RPS26P11, Putative ribosomal protein eS26-like in Homo sapiens

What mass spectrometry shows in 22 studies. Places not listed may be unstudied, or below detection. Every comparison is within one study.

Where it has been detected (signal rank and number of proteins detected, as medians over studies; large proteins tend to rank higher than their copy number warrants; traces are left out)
aortic smooth muscle cells; rank 220 of 5300 (1 study)
cortical plate; rank 280 of 2600 (1 study)
ventricular zone; rank 300 of 2600 (1 study)
B-ALL cells; rank 360 of 1800 (1 study)
OMM2.3 cells; rank 480 of 3300 (1 study)
spleen; rank 640 of 3200 (1 study)
C-33 A cells; rank 520 of 1400 (1 study)
Caki-1 cells; rank 680 of 2200 (1 study)
thyroid; rank 680 of 1900 (1 study)
OCI cells; rank 910 of 2600 (1 study)
urinary bladder; rank 1200 of 4600 (1 study)
dermis; rank 560 of 810 (1 study)
HCC827 cells; rank 630 of 960 (1 study)
semen; rank 980 of 1800 (1 study)
ACH-3P cells; rank 1300 of 2600 (1 study)
SiHa cells; rank 970 of 1400 (1 study)
bladder cancer cell lines; rank 2300 of 4900 (1 study)
brain; rank 3800 of 6300 (1 study)

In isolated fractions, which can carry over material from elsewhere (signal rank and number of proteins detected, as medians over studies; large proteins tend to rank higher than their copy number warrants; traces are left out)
H9 embryonic stem cells, acid extractome; rank 27 of 110 (1 study)
lung, extracellular vesicles; rank 350 of 1800 (1 study)

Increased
diabetic kidney disease vs non-diseased kidney — formalin-fixed paraffin-embedded kidney explant tissue from humans — 1.6× (n=5)

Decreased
FBL knockdown vs scrambled control, 96 h — cultured human cells — 1.7× (n=3)
day 4 vs day 0 of neuronal differentiation — H9 human embryonic stem cells differentiating into induced neurons by NGN2 induction — 1.4× (n=2)
day 6 vs day 0 of neuronal differentiation — H9 human embryonic stem cells differentiating into induced neurons by NGN2 induction — 1.6× (n=2)
day 8 vs day 0 of neuronal differentiation — H9 human embryonic stem cells differentiating into induced neurons by NGN2 induction — 1.7× (n=2)
day 10 vs day 0 of neuronal differentiation — H9 human embryonic stem cells differentiating into induced neurons by NGN2 induction — 1.6× (n=2)
day 12 vs day 0 of neuronal differentiation — H9 human embryonic stem cells differentiating into induced neurons by NGN2 induction — 2× (n=2)
500 nM brequinar (7 days) vs DMSO — human PaTu-8902 pancreatic cancer cells — 1.4× (n=3)
5 uM brequinar (7 days) vs DMSO — human PaTu-8902 pancreatic cancer cells — 1.8× (n=3)